**Drosophila melanogaster mtgo (Miles to go, isoform E)**

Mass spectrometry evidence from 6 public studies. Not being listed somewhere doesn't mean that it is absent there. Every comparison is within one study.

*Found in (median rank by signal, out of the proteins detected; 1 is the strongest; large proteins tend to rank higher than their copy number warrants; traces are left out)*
  male accessory gland	rank 760 of 1500 (1 study)
  S2R+ cells	rank 1600 of 4200 (1 study)
  midgut	rank 1200 of 2400 (1 study)
  testis	rank 2500 of 5700 (1 study)
  prepupa	rank 3800 of 6900 (1 study)
  larva	rank 3300 of 5000 (1 study)

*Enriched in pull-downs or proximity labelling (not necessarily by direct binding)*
  anti-Myc pull-downs from Drosophila S2R+ cells; Myc-Mkrn1 pull-down vs Myc-GFP pull-down: 3× (n=3, technical repeats)